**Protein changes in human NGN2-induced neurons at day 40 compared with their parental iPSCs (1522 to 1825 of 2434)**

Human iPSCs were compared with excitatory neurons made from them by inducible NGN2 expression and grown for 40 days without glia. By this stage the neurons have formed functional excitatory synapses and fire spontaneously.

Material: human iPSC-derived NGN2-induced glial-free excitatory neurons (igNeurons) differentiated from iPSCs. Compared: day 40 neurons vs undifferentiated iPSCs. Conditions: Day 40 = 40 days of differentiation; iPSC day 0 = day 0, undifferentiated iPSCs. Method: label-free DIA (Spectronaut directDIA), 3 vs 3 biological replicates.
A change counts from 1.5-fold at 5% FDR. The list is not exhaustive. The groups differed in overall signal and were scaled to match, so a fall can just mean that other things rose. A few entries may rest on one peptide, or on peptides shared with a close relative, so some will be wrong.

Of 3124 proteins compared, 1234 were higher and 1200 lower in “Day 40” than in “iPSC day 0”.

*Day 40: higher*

| gene | protein name | factor | same direction in |
| --- | --- | --- | --- |
| XPNPEP1 | Xaa-Pro aminopeptidase 1 | 3.3-fold | 3/3 |
| ATP5ME | ATP synthase F(0) complex subunit e, mitochondrial | 3.3-fold | 3/3 |
| KLC4 | Kinesin light chain 4 | 3.3-fold | 3/3 |
| NDUFS7 | NADH dehydrogenase [ubiquinone] iron-sulfur protein 7, mitochondrial | 3.3-fold | 3/3 |
| KLC2 | Kinesin light chain 2 | 3.3-fold | 3/3 |
| EPHX1 | Epoxide hydrolase 1 | 3.3-fold | 3/3 |
| NDUFS3 | NADH dehydrogenase [ubiquinone] iron-sulfur protein 3, mitochondrial | 3.3-fold | 3/3 |
| PIN1 | Peptidyl-prolyl cis-trans isomerase NIMA-interacting 1 | 3.3-fold | 3/3 |
| COL6A1 | Collagen alpha-1(VI) chain | 3.3-fold | 3/3 |
| PFDN5 | Prefoldin subunit 5 | 3.3-fold | 3/3 |
| GOT1 | Aspartate aminotransferase, cytoplasmic | 3.3-fold | 3/3 |
| ARHGDIA | Rho GDP-dissociation inhibitor 1 | 3.3-fold | 3/3 |
| PLD3 | 5'-3' exonuclease PLD3 | 3.2-fold | 3/3 |
| YWHAB | 14-3-3 protein beta/alpha | 3.2-fold | 3/3 |
| DLST | Dihydrolipoyllysine-residue succinyltransferase component of 2-oxoglutarate dehydrogenase complex, mitochondrial | 3.2-fold | 3/3 |
| DCTN4 | Dynactin subunit 4 | 3.2-fold | 3/3 |
| MARCKS | Myristoylated alanine-rich C-kinase substrate | 3.2-fold | 3/3 |
| PRDX2 | Peroxiredoxin-2 | 3.2-fold | 3/3 |
| DCTN6 | Dynactin subunit 6 | 3.2-fold | 3/3 |
| YWHAZ | 14-3-3 protein zeta/delta | 3.2-fold | 3/3 |
| VPS11 | Vacuolar protein sorting-associated protein 11 homolog | 3.2-fold | 3/3 |
| MAPK8 | Mitogen-activated protein kinase 8 | 3.2-fold | 3/3 |
| ARF6 | ADP-ribosylation factor 6 | 3.2-fold | 3/3 |
| GNS | N-acetylglucosamine-6-sulfatase | 3.2-fold | 3/3 |
| GRK2 | Beta-adrenergic receptor kinase 1 | 3.2-fold | 3/3 |
| NIT1 | Deaminated glutathione amidase | 3.2-fold | 3/3 |
| RABEP1 | Rab GTPase-binding effector protein 1 | 3.2-fold | 3/3 |
| WDFY3 | WD repeat and FYVE domain-containing protein 3 | 3.1-fold | 3/3 |
| CUL5 | Cullin-5 | 3.1-fold | 3/3 |
| GRAMD1A | Protein Aster-A | 3.1-fold | 3/3 |
| RANBP6 | Ran-binding protein 6 | 3.1-fold | 3/3 |
| KATNB1 | Katanin p80 WD40 repeat-containing subunit B1 | 3.1-fold | 3/3 |
| WNK2 | Serine/threonine-protein kinase WNK2 | 3.1-fold | 3/3 |
| ATP2C1 | Calcium-transporting ATPase type 2C member 1 | 3.1-fold | 3/3 |
| OGDH | 2-oxoglutarate dehydrogenase complex component E1 | 3.1-fold | 3/3 |
| RTN4 | Reticulon-4 | 3.1-fold | 3/3 |
| MTPN | Myotrophin | 3.1-fold | 3/3 |
| ACADVL | Very long-chain specific acyl-CoA dehydrogenase, mitochondrial | 3.1-fold | 3/3 |
| ERI3 | ERI1 exoribonuclease 3 | 3.1-fold | 3/3 |
| GSK3A | Glycogen synthase kinase-3 alpha | 3.1-fold | 3/3 |
| SLC23A2 | Solute carrier family 23 member 2 | 3.1-fold | 3/3 |
| MTCH2 | Mitochondrial carrier homolog 2 | 3.1-fold | 3/3 |
| NDUFAF3 | NADH dehydrogenase [ubiquinone] 1 alpha subcomplex assembly factor 3 | 3.1-fold | 3/3 |
| ATP5PD | ATP synthase peripheral stalk subunit d, mitochondrial | 3.1-fold | 3/3 |
| AMPD2 | AMP deaminase 2 | 3.1-fold | 3/3 |
| HMOX2 | Heme oxygenase 2 | 3.1-fold | 3/3 |
| TES | Testin | 3-fold | 3/3 |
| ARMCX3 | Armadillo repeat-containing X-linked protein 3 | 3-fold | 3/3 |
| PIP4K2A | Phosphatidylinositol 5-phosphate 4-kinase type-2 alpha | 3-fold | 3/3 |
| DSTN | Destrin | 3-fold | 3/3 |
| PPP3CA | Protein phosphatase 3 catalytic subunit alpha | 3-fold | 3/3 |
| NANS | N-acetylneuraminate-9-phosphate synthase | 3-fold | 3/3 |
| ATP5F1A | ATP synthase F(1) complex subunit alpha, mitochondrial | 3-fold | 3/3 |
| NAPA | Alpha-soluble NSF attachment protein | 3-fold | 3/3 |
| PPP1R7 | Protein phosphatase 1 regulatory subunit 7 | 3-fold | 3/3 |
| NDUFA13 | NADH dehydrogenase [ubiquinone] 1 alpha subcomplex subunit 13 | 3-fold | 3/3 |
| LPCAT4 | Lysophospholipid acyltransferase LPCAT4 | 3-fold | 3/3 |
| ETFA | Electron transfer flavoprotein subunit alpha, mitochondrial | 3-fold | 3/3 |
| HIBCH | 3-hydroxyisobutyryl-CoA hydrolase, mitochondrial | 3-fold | 3/3 |
| PRKAR1A | cAMP-dependent protein kinase type I-alpha regulatory subunit | 3-fold | 3/3 |
| DYNC1I2 | Cytoplasmic dynein 1 intermediate chain 2 | 3-fold | 3/3 |
| CDC42BPB | Serine/threonine-protein kinase MRCK beta | 3-fold | 3/3 |
| CYRIB | CYFIP-related Rac1 interactor B | 3-fold | 3/3 |
| ACAA1 | 3-ketoacyl-CoA thiolase, peroxisomal | 2.9-fold | 3/3 |
| IMMT | MICOS complex subunit MIC60 | 2.9-fold | 3/3 |
| TTC5 | Tetratricopeptide repeat protein 5 | 2.9-fold | 3/3 |
| ARVCF | Splicing regulator ARVCF | 2.9-fold | 3/3 |
| PRXL2A | Peroxiredoxin-like 2A | 2.9-fold | 3/3 |
| APP | Amyloid-beta precursor protein | 2.9-fold | 3/3 |
| PDHX | Pyruvate dehydrogenase protein X component, mitochondrial | 2.9-fold | 3/3 |
| EPS15L1 | Epidermal growth factor receptor substrate 15-like 1 | 2.9-fold | 3/3 |
| FAM169A | Soluble lamin-associated protein of 75 kDa | 2.9-fold | 3/3 |
| IDH2 | Isocitrate dehydrogenase [NADP], mitochondrial | 2.9-fold | 3/3 |
| NDUFS6 | NADH dehydrogenase [ubiquinone] iron-sulfur protein 6, mitochondrial | 2.9-fold | 3/3 |
| TMEM11 | Transmembrane protein 11, mitochondrial | 2.9-fold | 3/3 |
| CKB | Creatine kinase B-type | 2.9-fold | 3/3 |
| RAP1GAP2 | Rap1 GTPase-activating protein 2 | 2.9-fold | 3/3 |
| APMAP | Adipocyte plasma membrane-associated protein | 2.9-fold | 3/3 |
| FLOT2 | Flotillin-2 | 2.9-fold | 3/3 |
| PLXNB1 | Plexin-B1 | 2.9-fold | 3/3 |
| HINT2 | Adenosine 5'-monophosphoramidase HINT2 | 2.9-fold | 3/3 |
| CORO7 | Coronin-7 | 2.9-fold | 3/3 |
| PIGS | GPI-anchor transamidase component PIGS | 2.9-fold | 3/3 |
| ARPC5 | Actin-related protein 2/3 complex subunit 5 | 2.8-fold | 3/3 |
| SMAP1 | Stromal membrane-associated protein 1 | 2.8-fold | 3/3 |
| RAB7A | Ras-related protein Rab-7a | 2.8-fold | 3/3 |
| HGS | Hepatocyte growth factor-regulated tyrosine kinase substrate | 2.8-fold | 3/3 |
| AP2B1 | AP-2 complex subunit beta | 2.8-fold | 3/3 |
| DYNLT1 | Dynein light chain Tctex-type 1 | 2.8-fold | 3/3 |
| CYB5R3 | NADH-cytochrome b5 reductase 3 | 2.8-fold | 3/3 |
| VPS16 | Vacuolar protein sorting-associated protein 16 homolog | 2.8-fold | 3/3 |
| CRYZ | Quinone oxidoreductase | 2.8-fold | 3/3 |
| RAB8B | Ras-related protein Rab-8B | 2.8-fold | 3/3 |
| XIRP2 | Xin actin-binding repeat-containing protein 2 | 2.8-fold | 3/3 |
| GPHN | Gephyrin | 2.8-fold | 3/3 |
| RELCH | RAB11-binding protein RELCH | 2.8-fold | 3/3 |
| PPIP5K2 | Inositol hexakisphosphate and diphosphoinositol-pentakisphosphate kinase 2 | 2.8-fold | 3/3 |
| ATP1A1 | Sodium/potassium-transporting ATPase subunit alpha-1 | 2.8-fold | 3/3 |
| NT5C2 | Cytosolic purine 5'-nucleotidase | 2.8-fold | 3/3 |
| PDHA1 | Pyruvate dehydrogenase E1 component subunit alpha, somatic form, mitochondrial | 2.8-fold | 3/3 |
| NUDT16 | U8 snoRNA-decapping enzyme | 2.8-fold | 3/3 |
| GSN | Gelsolin | 2.8-fold | 3/3 |
| B2M | Beta-2-microglobulin | 2.8-fold | 3/3 |
| CC2D1A | Coiled-coil and C2 domain-containing protein 1A | 2.8-fold | 3/3 |
| PAFAH1B2 | Platelet-activating factor acetylhydrolase IB subunit alpha2 | 2.8-fold | 3/3 |
| VAPA | Vesicle-associated membrane protein-associated protein A | 2.8-fold | 3/3 |
| LETM1 | Mitochondrial proton/calcium exchanger protein | 2.8-fold | 3/3 |
| ATP5MK | ATP synthase F(0) complex subunit k, mitochondrial | 2.8-fold | 3/3 |
| GATM | Glycine amidinotransferase, mitochondrial | 2.8-fold | 3/3 |
| SCAMP3 | Secretory carrier-associated membrane protein 3 | 2.7-fold | 3/3 |
| IARS2 | Isoleucine--tRNA ligase, mitochondrial | 2.7-fold | 3/3 |
| ANXA6 | Annexin A6 | 2.7-fold | 3/3 |
| GIT1 | ARF GTPase-activating protein GIT1 | 2.7-fold | 3/3 |
| SEC22B | Vesicle-trafficking protein SEC22b | 2.7-fold | 3/3 |
| PLIN3 | Perilipin-3 | 2.7-fold | 3/3 |
| PI4K2A | Phosphatidylinositol 4-kinase type 2-alpha | 2.7-fold | 3/3 |
| DPYS | Dihydropyrimidinase | 2.7-fold | 3/3 |
| DYNLRB1 | Dynein light chain roadblock-type 1 | 2.7-fold | 3/3 |
| NDUFV2 | NADH dehydrogenase [ubiquinone] flavoprotein 2, mitochondrial | 2.7-fold | 3/3 |
| VCPIP1 | Deubiquitinating protein VCPIP1 | 2.7-fold | 3/3 |
| SEPTIN7 | Septin-7 | 2.7-fold | 3/3 |
| OGA | Protein O-GlcNAcase | 2.7-fold | 3/3 |
| YWHAH | 14-3-3 protein eta | 2.7-fold | 3/3 |
| VPS28 | Vacuolar protein sorting-associated protein 28 homolog | 2.7-fold | 3/3 |
| HADH | Hydroxyacyl-coenzyme A dehydrogenase, mitochondrial | 2.7-fold | 3/3 |
| RBKS | Ribokinase | 2.7-fold | 3/3 |
| DLAT | Dihydrolipoyllysine-residue acetyltransferase component of pyruvate dehydrogenase complex, mitochondrial | 2.7-fold | 3/3 |
| SDHA | Succinate dehydrogenase [ubiquinone] flavoprotein subunit, mitochondrial | 2.7-fold | 3/3 |
| GOT2 | Aspartate aminotransferase, mitochondrial | 2.7-fold | 3/3 |
| SAMM50 | Sorting and assembly machinery component 50 homolog | 2.7-fold | 3/3 |
| ATP5MF | ATP synthase F(0) complex subunit f, mitochondrial | 2.7-fold | 3/3 |
| ERGIC1 | Endoplasmic reticulum-Golgi intermediate compartment protein 1 | 2.7-fold | 3/3 |
| KGD4 | Alpha-ketoglutarate dehydrogenase component 4 | 2.6-fold | 3/3 |
| CLTCL1 | Clathrin heavy chain 2 | 2.6-fold | 3/3 |
| PEA15 | Astrocytic phosphoprotein PEA-15 | 2.6-fold | 3/3 |
| SDCBP | Syntenin-1 | 2.6-fold | 3/3 |
| MAP1S | Microtubule-associated protein 1S | 2.6-fold | 3/3 |
| AP2A1 | AP-2 complex subunit alpha-1 | 2.6-fold | 3/3 |
| PITHD1 | PITH domain-containing protein 1 | 2.6-fold | 3/3 |
| UFM1 | Ubiquitin-fold modifier 1 | 2.6-fold | 3/3 |
| STMN1 | Stathmin | 2.6-fold | 3/3 |
| PPM1F | Protein phosphatase 1F | 2.6-fold | 3/3 |
| MYEF2 | Myelin expression factor 2 | 2.6-fold | 3/3 |
| UQCRC1 | Cytochrome b-c1 complex subunit 1, mitochondrial | 2.6-fold | 3/3 |
| LRP1 | Prolow-density lipoprotein receptor-related protein 1 | 2.6-fold | 3/3 |
| ATP5PF | ATP synthase peripheral stalk subunit F6, mitochondrial | 2.6-fold | 3/3 |
| ARHGEF7 | Rho guanine nucleotide exchange factor 7 | 2.6-fold | 3/3 |
| LRSAM1 | E3 ubiquitin-protein ligase LRSAM1 | 2.6-fold | 3/3 |
| ATP5PB | ATP synthase peripheral stalk subunit b, mitochondrial | 2.6-fold | 3/3 |
| SLC44A2 | Choline transporter-like protein 2 | 2.6-fold | 3/3 |
| RALGAPB | Ral GTPase-activating protein subunit beta | 2.6-fold | 3/3 |
| TOMM70 | Mitochondrial import receptor subunit TOM70 | 2.6-fold | 3/3 |

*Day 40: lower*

| gene | protein name | factor | same direction in |
| --- | --- | --- | --- |
| TSPAN6 | Tetraspanin-6 | 3.1-fold | 3/3 |
| ATL3 | Atlastin-3 | 3.1-fold | 2/2 |
| SEPTIN2 | Septin-2 | 3.1-fold | 3/3 |
| ZC3H14 | Zinc finger CCCH domain-containing protein 14 | 3.1-fold | 3/3 |
| XPO1 | Exportin-1 | 3.1-fold | 3/3 |
| UBE2I | SUMO-conjugating enzyme UBC9 | 3.1-fold | 3/3 |
| NCBP1 | Nuclear cap-binding protein subunit 1 | 3.1-fold | 3/3 |
| PPP4R2 | Serine/threonine-protein phosphatase 4 regulatory subunit 2 | 3.1-fold | 3/3 |
| ARMC6 | Armadillo repeat-containing protein 6 | 3.1-fold | 3/3 |
| SARNP | SAP domain-containing ribonucleoprotein | 3-fold | 3/3 |
| SRP14 | Signal recognition particle 14 kDa protein | 3-fold | 3/3 |
| TMEM33 | Transmembrane protein 33 | 3-fold | 3/3 |
| ZFR | Zinc finger RNA-binding protein | 3-fold | 3/3 |
| MED29 | Mediator of RNA polymerase II transcription subunit 29 | 3-fold | 2/2 |
| NAA15 | N-alpha-acetyltransferase 15, NatA auxiliary subunit | 3-fold | 3/3 |
| CPSF6 | Cleavage and polyadenylation specificity factor subunit 6 | 3-fold | 3/3 |
| PRCC | Proline-rich protein PRCC | 3-fold | 3/3 |
| SNRPC | U1 small nuclear ribonucleoprotein C | 3-fold | 3/3 |
| ABRACL | Costars family protein ABRACL | 3-fold | 3/3 |
| SEC61A1 | Protein transport protein Sec61 subunit alpha isoform 1 | 3-fold | 3/3 |
| ALG1 | Chitobiosyldiphosphodolichol beta-mannosyltransferase | 3-fold | 3/3 |
| PRDX6 | Peroxiredoxin-6 | 3-fold | 3/3 |
| ENSA | Alpha-endosulfine | 3-fold | 3/3 |
| RBM14 | RNA-binding protein 14 | 3-fold | 3/3 |
| GCN1 | Stalled ribosome sensor GCN1 | 3-fold | 3/3 |
| PGRMC2 | Membrane-associated progesterone receptor component 2 | 3-fold | 3/3 |
| ZYX | Zyxin | 3-fold | 3/3 |
| SMCHD1 | Structural maintenance of chromosomes flexible hinge domain-containing protein 1 | 3-fold | 3/3 |
| DDX39B | Spliceosome RNA helicase DDX39B | 3-fold | 3/3 |
| CDC16 | Cell division cycle protein 16 homolog | 3-fold | 3/3 |
| DHX9 | ATP-dependent RNA helicase A | 3-fold | 3/3 |
| GIGYF2 | GRB10-interacting GYF protein 2 | 3-fold | 3/3 |
| TFRC | Transferrin receptor protein 1 | 3-fold | 3/3 |
| RPS7 | Small ribosomal subunit protein eS7 | 3-fold | 3/3 |
| IGFBP2 | Insulin-like growth factor-binding protein 2 | 3-fold | 2/2 |
| SRP19 | Signal recognition particle 19 kDa protein | 2.9-fold | 3/3 |
| CLUH | Clustered mitochondria protein homolog | 2.9-fold | 3/3 |
| LRRC59 | Leucine-rich repeat-containing protein 59 | 2.9-fold | 3/3 |
| EIF2S2 | Eukaryotic translation initiation factor 2 subunit 2 | 2.9-fold | 3/3 |
| RPS12 | Small ribosomal subunit protein eS12 | 2.9-fold | 3/3 |
| NUFIP2 | FMR1-interacting protein NUFIP2 | 2.9-fold | 3/3 |
| LLGL1 | Lethal(2) giant larvae protein homolog 1 | 2.9-fold | 3/3 |
| NAA10 | N-alpha-acetyltransferase 10 | 2.9-fold | 3/3 |
| YEATS2 | YEATS domain-containing protein 2 | 2.9-fold | 3/3 |
| PCBP2 | Poly(rC)-binding protein 2 | 2.9-fold | 3/3 |
| NONO | Non-POU domain-containing octamer-binding protein | 2.9-fold | 3/3 |
| BCAT1 | Branched-chain-amino-acid aminotransferase, cytosolic | 2.9-fold | 3/3 |
| POLR2H | DNA-directed RNA polymerases I, II, and III subunit RPABC3 | 2.9-fold | 3/3 |
| SRP9 | Signal recognition particle 9 kDa protein | 2.9-fold | 3/3 |
| TLN1 | Talin-1 | 2.9-fold | 3/3 |
| VASP | Vasodilator-stimulated phosphoprotein | 2.9-fold | 3/3 |
| CAPRIN1 | Caprin-1 | 2.9-fold | 3/3 |
| ETF1 | Eukaryotic peptide chain release factor subunit 1 | 2.9-fold | 3/3 |
| HSP90AB1 | Heat shock protein HSP 90-beta | 2.9-fold | 3/3 |
| GFPT1 | Glutamine--fructose-6-phosphate aminotransferase [isomerizing] 1 | 2.9-fold | 3/3 |
| TIA1 | Cytotoxic granule associated RNA binding protein TIA1 | 2.9-fold | 3/3 |
| SORD | Sorbitol dehydrogenase | 2.9-fold | 3/3 |
| SRSF9 | Serine/arginine-rich splicing factor 9 | 2.9-fold | 3/3 |
| SQLE | Squalene monooxygenase | 2.8-fold | 3/3 |
| EIF3E | Eukaryotic translation initiation factor 3 subunit E | 2.8-fold | 3/3 |
| PSME4 | Proteasome activator complex subunit 4 | 2.8-fold | 2/2 |
| CNOT3 | CCR4-NOT transcription complex subunit 3 | 2.8-fold | 3/3 |
| EIF4B | Eukaryotic translation initiation factor 4B | 2.8-fold | 3/3 |
| BZW1 | eIF5-mimic protein 2 | 2.8-fold | 3/3 |
| CDKN2AIP | CDKN2A-interacting protein | 2.8-fold | 3/3 |
| EIF2S1 | Eukaryotic translation initiation factor 2 subunit 1 | 2.8-fold | 3/3 |
| SUB1 | Activated RNA polymerase II transcriptional coactivator p15 | 2.8-fold | 3/3 |
| PGP | Glycerol-3-phosphate phosphatase | 2.8-fold | 3/3 |
| EIF2B1 | Translation initiation factor eIF2B subunit alpha | 2.8-fold | 3/3 |
| CNOT1 | CCR4-NOT transcription complex subunit 1 | 2.8-fold | 3/3 |
| AQR | RNA helicase aquarius | 2.8-fold | 2/2 |
| FADS1 | Acyl-CoA (8-3)-desaturase | 2.8-fold | 3/3 |
| SQSTM1 | Sequestosome-1 | 2.8-fold | 3/3 |
| ERH | Enhancer of rudimentary homolog | 2.8-fold | 3/3 |
| RBM3 | RNA-binding protein 3 | 2.8-fold | 2/2 |
| EIF3I | Eukaryotic translation initiation factor 3 subunit I | 2.7-fold | 3/3 |
| HSP90AB4P | Putative heat shock protein HSP 90-beta 4 | 2.7-fold | 3/3 |
| NTPCR | Cancer-related nucleoside-triphosphatase | 2.7-fold | 3/3 |
| GCLC | Glutamate--cysteine ligase catalytic subunit | 2.7-fold | 3/3 |
| EIF5 | Eukaryotic translation initiation factor 5 | 2.7-fold | 3/3 |
| ENO1 | Alpha-enolase | 2.7-fold | 3/3 |
| ZCCHC3 | Zinc finger CCHC domain-containing protein 3 | 2.7-fold | 3/3 |
| FERMT2 | Fermitin family homolog 2 | 2.7-fold | 3/3 |
| RPS15A | Small ribosomal subunit protein uS8 | 2.7-fold | 3/3 |
| LSM14A | Protein LSM14 homolog A | 2.7-fold | 3/3 |
| EWSR1 | RNA-binding protein EWS | 2.7-fold | 3/3 |
| FXR1 | RNA-binding protein FXR1 | 2.7-fold | 3/3 |
| TATDN1 | Deoxyribonuclease TATDN1 | 2.7-fold | 3/3 |
| BTAF1 | TATA-binding protein-associated factor 172 | 2.7-fold | 3/3 |
| LMNA | Prelamin-A/C | 2.7-fold | 3/3 |
| HNRNPLL | Heterogeneous nuclear ribonucleoprotein L-like | 2.7-fold | 3/3 |
| RBBP5 | Retinoblastoma-binding protein 5 | 2.7-fold | 3/3 |
| AAMP | Angio-associated migratory cell protein | 2.7-fold | 3/3 |
| ANAPC1 | Anaphase-promoting complex subunit 1 | 2.7-fold | 3/3 |
| STT3A | Dolichyl-diphosphooligosaccharide--protein glycosyltransferase subunit STT3A | 2.7-fold | 3/3 |
| ADNP | Activity-dependent neuroprotector homeobox protein | 2.7-fold | 3/3 |
| RNPEP | Aminopeptidase B | 2.6-fold | 3/3 |
| QTRT2 | Queuine tRNA-ribosyltransferase accessory subunit 2 | 2.6-fold | 3/3 |
| PSMG3 | Proteasome assembly chaperone 3 | 2.6-fold | 3/3 |
| QRICH1 | Transcriptional regulator QRICH1 | 2.6-fold | 3/3 |
| LUC7L3 | Luc7-like protein 3 | 2.6-fold | 3/3 |
| TBRG4 | FAST kinase domain-containing protein 4 | 2.6-fold | 3/3 |
| POGZ | Pogo transposable element with ZNF domain | 2.6-fold | 3/3 |
| IPO7 | Importin-7 | 2.6-fold | 3/3 |
| AGO1 | Protein argonaute-1 | 2.6-fold | 3/3 |
| SND1 | Staphylococcal nuclease domain-containing protein 1 | 2.6-fold | 3/3 |
| BAX | Apoptosis regulator BAX | 2.6-fold | 3/3 |
| SRSF2 | Serine/arginine-rich splicing factor 2 | 2.6-fold | 3/3 |
| SENP3 | Sentrin-specific protease 3 | 2.6-fold | 3/3 |
| PDIA6 | Protein disulfide-isomerase A6 | 2.6-fold | 3/3 |
| LUC7L2 | Putative RNA-binding protein Luc7-like 2 | 2.6-fold | 3/3 |
| RBM4 | RNA-binding protein 4 | 2.6-fold | 3/3 |
| RPS21 | Small ribosomal subunit protein eS21 | 2.6-fold | 3/3 |
| SEH1L | Nucleoporin SEH1 | 2.6-fold | 3/3 |
| WDR70 | WD repeat-containing protein 70 | 2.6-fold | 2/2 |
| ELP3 | Elongator complex protein 3 | 2.5-fold | 3/3 |
| ANAPC5 | Anaphase-promoting complex subunit 5 | 2.5-fold | 3/3 |
| YTHDF3 | YTH domain-containing family protein 3 | 2.5-fold | 3/3 |
| REM2 | GTP-binding protein REM 2 | 2.5-fold | 3/3 |
| PRMT5 | Protein arginine N-methyltransferase 5 | 2.5-fold | 3/3 |
| ZRANB2 | Zinc finger Ran-binding domain-containing protein 2 | 2.5-fold | 3/3 |
| SFPQ | Splicing factor, proline- and glutamine-rich | 2.5-fold | 3/3 |
| TXNDC12 | Thioredoxin domain-containing protein 12 | 2.5-fold | 3/3 |
| PCBP1 | Poly(rC)-binding protein 1 | 2.5-fold | 3/3 |
| CHTOP | Chromatin target of PRMT1 protein | 2.5-fold | 3/3 |
| UBE2K | Ubiquitin-conjugating enzyme E2 K | 2.5-fold | 3/3 |
| NUP210 | Nuclear pore membrane glycoprotein 210 | 2.5-fold | 3/3 |
| ELP1 | Elongator complex protein 1 | 2.5-fold | 3/3 |
| UPF2 | Regulator of nonsense transcripts 2 | 2.5-fold | 3/3 |
| WDR77 | Methylosome protein WDR77 | 2.5-fold | 3/3 |
| ANXA5 | Annexin A5 | 2.5-fold | 3/3 |
| APIP | Methylthioribulose-1-phosphate dehydratase | 2.5-fold | 3/3 |
| POLDIP2 | Polymerase delta-interacting protein 2 | 2.5-fold | 3/3 |
| ACACA | Acetyl-CoA carboxylase 1 | 2.5-fold | 3/3 |
| TARDBP | TAR DNA-binding protein 43 | 2.5-fold | 3/3 |
| STRBP | Spermatid perinuclear RNA-binding protein | 2.5-fold | 3/3 |
| PA2G4 | Proliferation-associated protein 2G4 | 2.5-fold | 3/3 |
| ARPC1B | Actin-related protein 2/3 complex subunit 1B | 2.5-fold | 3/3 |
| TPP2 | Tripeptidyl-peptidase 2 | 2.5-fold | 3/3 |
| GATAD2B | Transcriptional repressor p66-beta | 2.4-fold | 3/3 |
| TRIP12 | E3 ubiquitin-protein ligase TRIP12 | 2.4-fold | 3/3 |
| RBM10 | RNA-binding protein 10 | 2.4-fold | 3/3 |
| SSBP3 | Single-stranded DNA-binding protein 3 | 2.4-fold | 3/3 |
| UPF1 | Regulator of nonsense transcripts 1 | 2.4-fold | 3/3 |
| HM13 | Signal peptide peptidase | 2.4-fold | 3/3 |
| PNP | Purine nucleoside phosphorylase | 2.4-fold | 3/3 |
| ADAR | Double-stranded RNA-specific adenosine deaminase | 2.4-fold | 3/3 |
| HEATR3 | HEAT repeat-containing protein 3 | 2.4-fold | 3/3 |
| ITGA6 | Integrin alpha-6 | 2.4-fold | 3/3 |
| SRP68 | Signal recognition particle subunit SRP68 | 2.4-fold | 3/3 |
| ESYT1 | Extended synaptotagmin-1 | 2.4-fold | 3/3 |
| SRSF1 | Serine/arginine-rich splicing factor 1 | 2.4-fold | 3/3 |